Proximity partners of the male-determining protein Md1 in Plasmodium falciparum gametocytes (Md1-TurboID versus untagged)

Md1 (male development 1) is a Plasmodium falciparum protein that is needed for, and can drive, the choice of a male fate when sexual-stage parasites (gametocytes) form. It carries a C-terminal LOTUS/OST-HTH domain and sits in cytoplasmic foci. Here the endogenous Md1 was fused to TurboID, a promiscuous biotin ligase that tags nearby proteins with biotin. NF54 gametocytes were grown in biotin-free medium, given a 2 h biotin pulse at days 7 and 9 after induction, and biotinylated proteins were captured on streptavidin beads and compared with pull-downs from untagged parasites.

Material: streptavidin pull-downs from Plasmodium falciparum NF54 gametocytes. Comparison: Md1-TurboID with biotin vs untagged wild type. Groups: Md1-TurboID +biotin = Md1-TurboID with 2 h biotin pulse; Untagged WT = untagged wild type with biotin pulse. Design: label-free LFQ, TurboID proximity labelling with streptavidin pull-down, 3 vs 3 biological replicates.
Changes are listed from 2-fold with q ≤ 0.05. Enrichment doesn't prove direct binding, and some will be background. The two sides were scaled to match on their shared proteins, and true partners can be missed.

Of 187 proteins tested, 63 were enriched.

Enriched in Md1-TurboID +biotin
Zinc finger protein, putative (PF3D7_0602000): 30×, 3/3 agree; Uncharacterized protein (PF3D7_1327300): 21×, 3/3 agree; CCR4-NOT transcription complex subunit 1, putative (PF3D7_1103800): 15×, 3/3 agree; DNA/RNA-binding protein ALBA1 (ALBA1): 14×, 3/3 agree; PHAX domain-containing protein, putative (PF3D7_1021900): 8.2×, 3/3 agree; RNA-binding protein, putative (PF3D7_1360900.1): 6.6×, 3/3 agree; Small ribosomal subunit protein eS1 (RPS3A): 6.2×, 3/3 agree; 40S ribosomal protein S3 (PF3D7_1465900): 5.8×, 3/3 agree; histone deacetylase (PF3D7_1472200): 4.8×, 3/3 agree; Uncharacterized protein (PF3D7_1466800): 4.6×, 3/3 agree; 60S ribosomal protein L10, putative (PF3D7_1414300): 4.3×, 3/3 agree; Small ribosomal subunit protein uS5 (PF3D7_1447000): 4.2×, 3/3 agree; Polyadenylate-binding protein (PFL1170w): 4.1×, 3/3 agree; Uncharacterized protein (PF3D7_0515600): 4×, 3/3 agree.
RNA helicase (PF3D7_0810600): 3.9×, 3/3 agree; 60S ribosomal protein L2 (PF3D7_0516900): 3.7×, 3/3 agree; RNA helicase (PF3D7_0320800): 3.6×, 3/3 agree; RNA-binding protein, putative (PF3D7_0929200): 3.4×, 3/3 agree; Karyopherin beta (PF3D7_0524000): 3.2×, 3/3 agree; 60S ribosomal protein L35, putative (PF3D7_1124900): 3.2×, 3/3 agree; ATP-dependent 6-phosphofructokinase (PF3D7_1128300): 3.1×, 3/3 agree; PRE-binding protein (PF3D7_1011800): 3.1×, 3/3 agree; Isocitrate dehydrogenase (PF13_0242): 2.8×, 3/3 agree; Trailer hitch homolog, putative (PF3D7_1474900): 2.8×, 3/3 agree; 40S ribosomal protein S5, putative (PF3D7_0721600): 2.7×, 3/3 agree; Deoxyribodipyrimidine photo-lyase (PF3D7_0513600): 2.7×, 3/3 agree; Zinc finger protein, putative (PF3D7_1220000): 2.6×, 3/3 agree; Heat shock protein DNAJ homologue Pfj4 (PF3D7_1211400): 2.5×, 3/3 agree.
H/ACA ribonucleoprotein complex subunit 4, putative (PF3D7_1417500): 2.5×, 3/3 agree; Single-strand telomeric DNA-binding protein GBP2, putative (PF3D7_1006800): 2.5×, 3/3 agree; Casein kinase I (CK1): 2.4×, 3/3 agree; 60S ribosomal protein L3 (PF3D7_1027800): 2.3×, 3/3 agree; Antigen UB05 (PF3D7_1038000.1): 2.3×, 3/3 agree; Nucleolar protein 5, putative (PF3D7_1008800): 2.2×, 3/3 agree; 40S ribosomal protein S9, putative (PF3D7_0520000): 2.2×, 3/3 agree; CUGBP Elav-like family member 2, putative (PF3D7_1409800): 2.1×, 3/3 agree; 40S ribosomal protein S6 (PF3D7_1342000): 2.1×, 3/3 agree; 60S ribosomal protein L5, putative (PF3D7_1424100): 2.1×, 3/3 agree; RNA-binding protein, putative (PF3D7_0823200): 2.1×, 3/3 agree; Uncharacterized protein (PF3D7_0825900): 2×, 3/3 agree.

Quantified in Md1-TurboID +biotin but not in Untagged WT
40S ribosomal protein S23, putative (PF3D7_0306900): 3/3 replicates; CCR4-NOT transcription complex subunit 2, putative (PF3D7_1128600): 3/3 replicates; 60S ribosomal protein L19 (PF3D7_0614500): 3/3 replicates; H/ACA ribonucleoprotein complex subunit (PF3D7_1309500): 3/3 replicates; RING-type E3 ubiquitin transferase (PF3D7_0314700): 3/3 replicates; Polyadenylate-binding protein-interacting protein 1, putative (PF3D7_1107300): 3/3 replicates; 60S ribosomal protein L6, putative (PF3D7_1338200): 3/3 replicates; Kelch domain-containing protein (PF3D7_1210600): 3/3 replicates; Asparagine-rich antigen Pfa35-2 (PF3D7_0105700): 3/3 replicates; CCR4-NOT transcription complex subunit 5, putative (PF3D7_1006100): 3/3 replicates; TOG domain-containing protein (PF3D7_1231300): 3/3 replicates; protein disulfide-isomerase (PF3D7_1134100): 3/3 replicates; TSN: 3/3 replicates; 60S ribosomal protein L21 (PF3D7_1426000): 3/3 replicates; 60S ribosomal protein L27a, putative (PF3D7_0618300): 3/3 replicates; Endonuclease ALBA3 (ALBA3): 3/3 replicates; Zinc finger protein, putative (PF3D7_0522900): 3/3 replicates; Uncharacterized protein (PF3D7_0205100): 3/3 replicates; Uncharacterized protein (PF3D7_1146800): 3/3 replicates; Serine/threonine-protein phosphatase PGAM5, mitochondrial (PF3D7_0413500): 3/3 replicates; Uncharacterized protein (PF3D7_0616300): 3/3 replicates; T-complex protein 1 subunit theta (PF3D7_0214000): 3/3 replicates.
Uncharacterized protein (PF3D7_1467600): 3/3 replicates.

Many of the enriched proteins handle messenger RNA: CCR4-NOT deadenylase subunits 1, 2 and 5, ALBA1, poly(A)-binding protein and its interacting protein PAIP1, a Trailer hitch homolog and several RNA helicases. Together these point to Md1 sitting in cytoplasmic ribonucleoprotein granules, which matches its punctate localisation. Ribosomal proteins are also enriched, but they are abundant RNA-bound proteins and may be nearby bystanders rather than direct partners.